**PAT13 Probable protein S-acyltransferase 13, Arabidopsis thaliana**

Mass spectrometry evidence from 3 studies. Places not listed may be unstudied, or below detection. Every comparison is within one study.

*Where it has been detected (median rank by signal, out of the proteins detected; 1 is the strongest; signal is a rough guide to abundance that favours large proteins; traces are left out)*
  whole plant: no. 6600 of 10000 (1 study)

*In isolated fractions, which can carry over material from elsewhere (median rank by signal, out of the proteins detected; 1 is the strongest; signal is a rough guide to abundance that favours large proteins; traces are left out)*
  cultured cells, clathrin-coated vesicles: no. 210 of 3400 (1 study)
  root, plasma membrane: no. 1200 of 4800 (1 study)